CIPC, CLOCK-interacting pacemaker in Homo sapiens

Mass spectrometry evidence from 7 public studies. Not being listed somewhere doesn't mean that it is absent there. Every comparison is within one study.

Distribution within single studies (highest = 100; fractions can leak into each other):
  MN-60 cells 100, TANOUE cells 60, RPMI-8402 cells 58, MOLT-3 cells 52, down to COG-LL-319h cells 29

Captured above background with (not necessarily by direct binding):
  ARNTL pull-down vs IgG, enzalutamide-resistant 42D cells, in RIME pull-downs from human 42D enzalutamide-resistant prostate cancer cells: quantified only in ARNTL 42D (n=4)
  ARNTL pull-down vs IgG, cells in FBS, in RIME pull-downs from human LNCaP prostate cancer cells: quantified only in ARNTL FBS (n=4)
  ARNTL pull-down vs IgG, cells treated with enzalutamide for 48 h, in RIME pull-downs from human LNCaP prostate cancer cells: quantified only in ARNTL enzalutamide (n=4)

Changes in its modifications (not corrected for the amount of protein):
  K169 acetylation (Q9C0C6): KANSL2 knockout vs wild type, in human JJN3 multiple myeloma cells: 1.9x lower (n=4)
  S10 phosphorylation (Q9C0C6): 30 min anti-IgM stimulation vs unstimulated, both with DMSO solvent, in human BL-2 Burkitt lymphoma cells: 1.9x lower (n=2)
  S10 phosphorylation (Q9C0C6): MRTX1257 (24 h) vs DMSO, in human SW837 colorectal cancer cells: 1.7x lower (n=4)
  S211 phosphorylation (Q9C0C6): 30 min anti-IgM stimulation vs unstimulated, both with DMSO solvent, in human BL-2 Burkitt lymphoma cells: 1.8x higher (n=2)
  S211 phosphorylation (Q9C0C6): 10% serum (10 min) vs untreated, in human BT-474 cells: 2.3x higher (n=4)
  S211 phosphorylation (Q9C0C6): 10% serum (10 min) vs untreated, in human DLD-1 cells: 2.2x higher (n=4)
  S211 phosphorylation (Q9C0C6): Salmonella infection (30 min) vs uninfected, in human HCT116 cells: 1.6x higher (n=3)
  S211 phosphorylation (Q9C0C6): Salmonella infection for 2 h vs 30 min, in human HCT116 cells: 1.6x lower (n=3)
  S211 phosphorylation (Q9C0C6): 10% serum (10 min) vs untreated, in human ML-1 cells: 1.7x higher (n=4)
  S233 phosphorylation (Q9C0C6): additional 10% serum (10 min) vs untreated, in human SU-DHL-4 cells: 37x higher (n=4)